# Proteome of Klebsiella pneumoniae strain 03-311-0071 after 2 h in RPMI 1640 medium (rows 1–353 of 1060)

Cells of a clinical Klebsiella pneumoniae isolate were grown overnight in Luria broth, then pelleted and resuspended in RPMI 1640 cell-culture medium for 2 h with shaking at 37 °C. Whole-cell lysates were analysed by label-free data-independent (SWATH) mass spectrometry. This medium serves as the reference condition for comparisons with cells exposed to human serum.

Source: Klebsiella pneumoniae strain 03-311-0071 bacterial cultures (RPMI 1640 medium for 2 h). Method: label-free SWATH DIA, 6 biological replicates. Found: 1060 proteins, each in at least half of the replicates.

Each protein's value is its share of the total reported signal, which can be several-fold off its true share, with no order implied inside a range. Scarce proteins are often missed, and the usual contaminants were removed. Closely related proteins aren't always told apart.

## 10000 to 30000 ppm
symbol	name
acnA	aconitate hydratase AcnA
dps	DNA protection during starvation protein
fbaB	class I fructose-bisphosphate aldolase
grcA	Autonomous glycyl radical cofactor
groEL	Chaperonin GroEL
katE	catalase HPII
KPK_2503	alcohol dehydrogenase AdhP
KPK_5242	CsbD family protein
pflB	formate C-acetyltransferase
pgk	Phosphoglycerate kinase
talA	transaldolase
tuf_2	elongation factor Tu

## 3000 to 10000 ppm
gene name	protein
aceE	pyruvate dehydrogenase (acetyl-transferring), homodimeric type
aceF	pyruvate dehydrogenase complex dihydrolipoyllysine-residue acetyltransferase
acsA	acetate--CoA ligase
adhE	bifunctional acetaldehyde-CoA/alcohol dehydrogenase
atpA	ATP synthase subunit alpha
atpD	ATP synthase subunit beta
crr	PTS glucose transporter subunit IIA
degP	serine endoprotease DegP
dkgA	2,5-didehydrogluconate reductase DkgA
dnaK	Chaperone protein DnaK
eno	Enolase
ettA	energy-dependent translational throttle protein EttA
fbaA	class II fructose-bisphosphate aldolase
fusA_1	elongation factor G
gabD	NADP-dependent succinate-semialdehyde dehydrogenase I
gapA	glyceraldehyde-3-phosphate dehydrogenase
gltA	citrate (Si)-synthase
gltI	amino acid ABC transporter substrate-binding protein
gnd	NADP-dependent phosphogluconate dehydrogenase
gpmA	2,3-bisphosphoglycerate-dependent phosphoglycerate mutase
hupA	DNA-binding protein HU-alpha
icd	NADP-dependent isocitrate dehydrogenase
ipdC	indolepyruvate decarboxylase
KPK_0585	DUF883 domain-containing protein
KPK_1126	DUF883 domain-containing protein
KPK_2514	SDR family oxidoreductase
KPK_3340	ferritin-like domain-containing protein
KPK_3341	ferritin-like domain-containing protein
KPK_4331	peroxiredoxin
KPK_4850	NAD-dependent succinate-semialdehyde dehydrogenase
KPK_5013	2-iminobutanoate/2-iminopropanoate deaminase
lpdA	dihydrolipoyl dehydrogenase
luxS	S-ribosylhomocysteine lyase
mdh	Malate dehydrogenase
ompA	porin OmpA
oppA	oligopeptide ABC transporter substrate-binding protein OppA
osmE	osmotically-inducible lipoprotein OsmE
osmY	molecular chaperone OsmY
poxB	ubiquinone-dependent pyruvate dehydrogenase
pta	phosphate acetyltransferase
ptsI	phosphoenolpyruvate-protein phosphotransferase PtsI
pykF	pyruvate kinase PykF
rplA	Large ribosomal subunit protein uL1
rplB	Large ribosomal subunit protein uL2
rplE	Large ribosomal subunit protein uL5
rplF	Large ribosomal subunit protein uL6
rplI	Large ribosomal subunit protein bL9
rplK	Large ribosomal subunit protein uL11
rplL	Large ribosomal subunit protein bL12
rplO	Large ribosomal subunit protein uL15
rplP	Large ribosomal subunit protein uL16
rplQ	Large ribosomal subunit protein bL17
rpoB	DNA-directed RNA polymerase subunit beta
rpoC	DNA-directed RNA polymerase subunit beta'
rpsA	30S ribosomal protein S1
rpsD	Small ribosomal subunit protein uS4
rpsE	30S ribosomal protein S5
rpsJ	Small ribosomal subunit protein uS10
sdhA	succinate dehydrogenase flavoprotein subunit
sodB	superoxide dismutase
sucA	2-oxoglutarate dehydrogenase E1 component
sucB	2-oxoglutarate dehydrogenase complex dihydrolipoyllysine-residue succinyltransferase
sucC	Succinate--CoA ligase [ADP-forming] subunit beta
sucD	succinate--CoA ligase subunit alpha
talB	transaldolase
tig	Trigger factor
tktB	transketolase
tsf	Elongation factor Ts

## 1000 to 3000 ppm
gene	name
accA	Acetyl-coenzyme A carboxylase carboxyl transferase subunit alpha
accC	acetyl-CoA carboxylase biotin carboxylase subunit
ackA	acetate kinase
acnB	bifunctional aconitate hydratase 2/2-methylisocitrate dehydratase
acrA	multidrug efflux RND transporter periplasmic adaptor subunit AcrA
adk	Adenylate kinase
agp	bifunctional glucose-1-phosphatase/inositol phosphatase
ahpC	alkyl hydroperoxide reductase subunit C
alaS	alanine--tRNA ligase
arcA	two-component system response regulator ArcA
asnS	asparagine--tRNA ligase
aspA	aspartate ammonia-lyase
aspC	aspartate/tyrosine/aromatic aminotransferase
astC	aspartate aminotransferase family protein
astD	succinylglutamate-semialdehyde dehydrogenase
atpF	ATP synthase subunit b
bfr	bacterioferritin
carB	carbamoyl-phosphate synthase large subunit
clpB	ATP-dependent chaperone ClpB
crp	cAMP-activated global transcriptional regulator CRP
cspC	cold shock-like protein CspC
cydA	cytochrome bd-I ubiquinol oxidase subunit CydA
cysK	cysteine synthase A
dacC	serine-type D-Ala-D-Ala carboxypeptidase
dapD	2,3,4,5-tetrahydropyridine-2,6-dicarboxylate N-succinyltransferase
deoB	Phosphopentomutase
dppA	ABC transporter substrate-binding protein
eco	serine protease inhibitor ecotin
fabB	beta-ketoacyl-ACP synthase I
fabI	enoyl-ACP reductase FabI
fkpA	FKBP-type peptidyl-prolyl cis-trans isomerase
frdA	fumarate reductase (quinol) flavoprotein subunit
fruK	6-phosphofructokinase II
ftsZ	cell division protein FtsZ
fumC	class II fumarate hydratase
gabT	4-aminobutyrate--2-oxoglutarate transaminase
galF	GalU regulator GalF
galU	UTP--glucose-1-phosphate uridylyltransferase GalU
gapC	type I glyceraldehyde-3-phosphate dehydrogenase
glgC	Glucose-1-phosphate adenylyltransferase
glmS	glutamine--fructose-6-phosphate transaminase (isomerizing)
glnA	glutamate--ammonia ligase
glnH	glutamine ABC transporter substrate-binding protein GlnH
glpK	Glycerol kinase
glyA	Serine hydroxymethyltransferase
glyS	Glycine--tRNA ligase beta subunit
greA	transcription elongation factor GreA
groES	Co-chaperonin GroES
grxC	glutaredoxin 3
guaB	IMP dehydrogenase
hflB	ATP-dependent zinc metalloprotease FtsH
hflK	FtsH protease activity modulator HflK
hldD	ADP-L-glycero-D-manno-heptose-6-epimerase
hns	DNA-binding transcriptional regulator H-NS
hpaE	5-carboxymethyl-2-hydroxymuconate semialdehyde dehydrogenase
htpG	molecular chaperone HtpG
hupB	DNA-binding protein HU-beta
ihfA	Integration host factor subunit alpha
ilvC	Ketol-acid reductoisomerase (NADP(+))
infB	Translation initiation factor IF-2
kbl	glycine C-acetyltransferase
KPK_0232	AsmA family protein
KPK_0561	type 1 glutamine amidotransferase
KPK_0748	oxidative stress defense protein
KPK_1151	SDR family oxidoreductase
KPK_1202	ribosome-associated translation inhibitor RaiA
KPK_1737	alpha/beta hydrolase
KPK_2243	ABC transporter substrate-binding protein
KPK_2424	extracellular solute-binding protein
KPK_2439	NADP-dependent oxidoreductase
KPK_2791	Hsp20 family protein
KPK_2969	Glu/Leu/Phe/Val dehydrogenase
KPK_3238	phosphatase PAP2 family protein
KPK_3251	PrkA family serine protein kinase
KPK_3339	manganese catalase family protein
KPK_3530	NAD(P)H dehydrogenase (quinone)
KPK_3575	CoA-binding protein
KPK_3783	cation-transporting P-type ATPase
KPK_3784	universal stress protein G
KPK_3991	C-lysozyme inhibitor
KPK_4095	DUF1471 domain-containing protein
KPK_4265	lipoprotein
KPK_4305	Nucleotide-binding protein KPK_4305
KPK_4555	UPF0325 protein KPK_4555
KPK_5043	ABC transporter substrate-binding protein
KPK_5559	NAD(P)H-dependent oxidoreductase
lon	endopeptidase La
manA	mannose-6-phosphate isomerase
manX	PTS mannose transporter subunit IIAB
mglB	galactose/glucose ABC transporter substrate-binding protein MglB
minD	septum site-determining protein MinD
nagB	Glucosamine-6-phosphate deaminase
narG	nitrate reductase subunit alpha
ndk	Nucleoside diphosphate kinase
nuoC	NADH-quinone oxidoreductase subunit C/D
nuoG	NADH-quinone oxidoreductase subunit NuoG
nusA	transcription termination/antitermination protein NusA
otsA	alpha,alpha-trehalose-phosphate synthase
paaY	phenylacetic acid degradation protein PaaY
pckA	phosphoenolpyruvate carboxykinase (ATP)
pepD	cytosol nonspecific dipeptidase
pgi	Glucose-6-phosphate isomerase
pgl	6-phosphogluconolactonase
pgm	alpha-D-glucose phosphate-specific phosphoglucomutase
pheT	phenylalanine--tRNA ligase subunit beta
pnp	Polyribonucleotide nucleotidyltransferase
ppa	inorganic diphosphatase
ppsA	phosphoenolpyruvate synthase
prs	ribose-phosphate pyrophosphokinase
putA	trifunctional transcriptional regulator/proline dehydrogenase/L-glutamate gamma-semialdehyde dehydrogenase
pykA	pyruvate kinase
pyrG	CTP synthase
rbsB	ribose ABC transporter substrate-binding protein RbsB
rfbB	GDP-mannose 4,6-dehydratase
rho	transcription termination factor Rho
ribH	6,7-dimethyl-8-ribityllumazine synthase
rne	ribonuclease E
rplD	Large ribosomal subunit protein uL4
rplJ	Large ribosomal subunit protein uL10
rplM	Large ribosomal subunit protein uL13
rplR	Large ribosomal subunit protein uL18
rplU	Large ribosomal subunit protein bL21
rplV	Large ribosomal subunit protein uL22
rplX	Large ribosomal subunit protein uL24
rplY	Large ribosomal subunit protein bL25
rpmD	Large ribosomal subunit protein uL30
rpoA	DNA-directed RNA polymerase subunit alpha
rpsB	Small ribosomal subunit protein uS2
rpsC	Small ribosomal subunit protein uS3
rpsF	Small ribosomal subunit protein bS6
rpsG	Small ribosomal subunit protein uS7
rpsH	Small ribosomal subunit protein uS8
rpsI	Small ribosomal subunit protein uS9
rpsP	Small ribosomal subunit protein bS16
rpsT	Small ribosomal subunit protein bS20
rpsU	Small ribosomal subunit protein bS21
rraA	Regulator of ribonuclease activity A
sdhB	succinate dehydrogenase iron-sulfur subunit
serS	Serine--tRNA ligase
skp	molecular chaperone Skp
slyB	outer membrane lipoprotein SlyB
sodA	superoxide dismutase
sodC	superoxide dismutase
speB	Agmatinase
sseA	3-mercaptopyruvate sulfurtransferase
sspA	stringent starvation protein A
thrS	Threonine--tRNA ligase
tolB	Tol-Pal system protein TolB
tpiA	triose-phosphate isomerase
tpx	thiol peroxidase
treA	alpha,alpha-trehalase
trx	thioredoxin TrxA
ugpB	sn-glycerol-3-phosphate ABC transporter substrate-binding protein UgpB
upp	Uracil phosphoribosyltransferase
uspA	universal stress protein UspA
uspF	universal stress protein UspF
valS	valine--tRNA ligase
zwf	glucose-6-phosphate dehydrogenase

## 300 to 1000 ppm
gene	protein name
accD	acetyl-CoA carboxylase, carboxyltransferase subunit beta
aceA	isocitrate lyase
aceB	malate synthase A
acrB	multidrug efflux RND transporter permease subunit
adhC	S-(hydroxymethyl)glutathione dehydrogenase/class III alcohol dehydrogenase
argG	Argininosuccinate synthase
artI	arginine ABC transporter substrate-binding protein
aspS	Aspartate--tRNA ligase
astE	succinylglutamate desuccinylase
atpG	ATP synthase gamma chain
bglX	beta-glucosidase BglX
blc_1	outer membrane lipoprotein Blc
btuE	glutathione peroxidase
dadA	D-amino acid dehydrogenase
dapA	4-hydroxy-tetrahydrodipicolinate synthase
degQ	serine endoprotease DegQ
deoD	Purine nucleoside phosphorylase DeoD-type
efp	Elongation factor P
fabG	3-oxoacyl-ACP reductase FabG
fadB	Fatty acid oxidation complex subunit alpha
fbp	Fructose-1,6-bisphosphatase class 1
gfcE	polysaccharide export protein
ggt	gamma-glutamyltransferase
glaH	Glutarate 2-hydroxylase
glgA	Glycogen synthase
glgP	glycogen phosphorylase
glmM	Phosphoglucosamine mutase
glpQ	glycerophosphodiester phosphodiesterase
grpE	Protein GrpE
gsiB	glutathione ABC transporter substrate-binding protein GsiB
guaA	GMP synthase [glutamine-hydrolyzing]
hflC	protease modulator HflC
hldE	Bifunctional protein HldE
hslU	ATP-dependent protease ATPase subunit HslU
ileS	Isoleucine--tRNA ligase
infC	translation initiation factor IF-3
kdsA	2-dehydro-3-deoxyphosphooctonate aldolase
KPK_0489	DUF1043 family protein
KPK_0699	glutathione-dependent disulfide-bond oxidoreductase
KPK_0957	YgdI/YgdR family lipoprotein
KPK_0984	LOG family protein
KPK_1105	BON domain-containing protein
KPK_1318	arsenate reductase (glutaredoxin)
KPK_1322	thioredoxin-dependent thiol peroxidase
KPK_1863	cystine ABC transporter substrate-binding protein
KPK_2411	DUF3313 domain-containing protein
KPK_2612	Putative lipoprotein
KPK_2865	bifunctional NADP-dependent 3-hydroxy acid dehydrogenase/3-hydroxypropionate dehydrogenase YdfG
KPK_2945	DUF945 domain-containing protein
KPK_3071	DJ-1/PfpI family protein
KPK_3235	NAD(P)H-quinone oxidoreductase
KPK_3239	NAD(P)H nitroreductase
KPK_3531	YccJ protein
KPK_3665	lipoprotein
KPK_4063	Uncharacterized protein
KPK_5086	isovaleryl-CoA dehydrogenase
KPK_5376	uroporphyrinogen-III C-methyltransferase
ldhA	2-hydroxyacid dehydrogenase
lsrB	autoinducer 2 ABC transporter substrate-binding protein LsrB
lsrG	(4S)-4-hydroxy-5-phosphonooxypentane-2,3-dione isomerase
maeB	NADP-dependent oxaloacetate-decarboxylating malate dehydrogenase
malE	maltose/maltodextrin ABC transporter substrate-binding protein MalE
mdoG	Glucans biosynthesis protein G
metK	S-adenosylmethionine synthase
metQ	MetQ/NlpA family lipoprotein
mppA	peptide ABC transporter substrate-binding protein
mreB	rod shape-determining protein
mtlA	PTS mannitol transporter subunit IICBA
mtnN	5'-methylthioadenosine/S-adenosylhomocysteine nucleosidase
nadE	ammonia-dependent NAD(+) synthetase
nusG	transcription termination/antitermination protein NusG
olgA	aldehyde dehydrogenase
ompR	two-component system response regulator OmpR
osmC	OsmC family peroxiredoxin
paaJ	3-oxoadipyl-CoA thiolase
paaK	phenylacetate--CoA ligase
pepA	Probable cytosol aminopeptidase
pepB	Peptidase B
pepN	aminopeptidase N
pepQ	Xaa-Pro dipeptidase
pfkA	ATP-dependent 6-phosphofructokinase
ppiB	peptidylprolyl isomerase B
ppiD	peptidylprolyl isomerase
pstH	phosphocarrier protein Hpr
pstS	phosphate ABC transporter substrate-binding protein PstS
purA	Adenylosuccinate synthetase
purB	adenylosuccinate lyase
purL	phosphoribosylformylglycinamidine synthase
recA	Protein RecA
rnr	ribonuclease R
rpiA	Ribose-5-phosphate isomerase A
rplC	Large ribosomal subunit protein uL3
rplT	Large ribosomal subunit protein bL20
rpmC	Large ribosomal subunit protein uL29
rpmF	Large ribosomal subunit protein bL32
rpsR	Small ribosomal subunit protein bS18
rpsS	Small ribosomal subunit protein uS19
selD	selenide, water dikinase SelD
serC	Phosphoserine aminotransferase
slyD	peptidylprolyl isomerase
speA	Biosynthetic arginine decarboxylase
spy	ATP-independent periplasmic protein-refolding chaperone
sthA	Soluble pyridine nucleotide transhydrogenase
surA	peptidylprolyl isomerase SurA
tdh	L-threonine 3-dehydrogenase
thrC	threonine synthase
tktA_1	transketolase
typA	ribosome-dependent GTPase TypA
tyrS	Tyrosine--tRNA ligase
udp	uridine phosphorylase
ugd	UDP-glucose 6-dehydrogenase
uspE	universal stress protein UspE
uspG	universal stress protein UspG
xth	exodeoxyribonuclease III
ydcW	aminobutyraldehyde dehydrogenase

Translation factors, chaperones such as GroEL and DnaK, and glycolytic and fermentative enzymes including pyruvate formate-lyase, its radical cofactor GrcA and AdhE sit near the top. The stress proteins Dps, catalase HPII and OsmY are also prominent, which fits cells that came from an overnight culture.